# mgst3 (Microsomal glutathione S-transferase 3a), Danio rerio

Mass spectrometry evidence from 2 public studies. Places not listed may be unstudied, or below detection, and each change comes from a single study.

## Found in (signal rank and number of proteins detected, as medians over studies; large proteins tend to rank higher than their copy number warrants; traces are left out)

ventricle — rank 1700 of 5000 (1 study)
atrium — rank 2400 of 5300 (1 study)

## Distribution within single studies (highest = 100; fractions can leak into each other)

fractions of heart ventricle: decellularized extracellular matrix 100, half-decellularized extracellular matrix 61

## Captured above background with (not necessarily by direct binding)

fully decellularized vs native whole ventricles — ventricles of adult zebrafish hearts — quantified only in fully decellularized (n=3)
half-decellularized vs native whole ventricles — ventricles of adult zebrafish hearts — quantified only in half decellularized (n=3)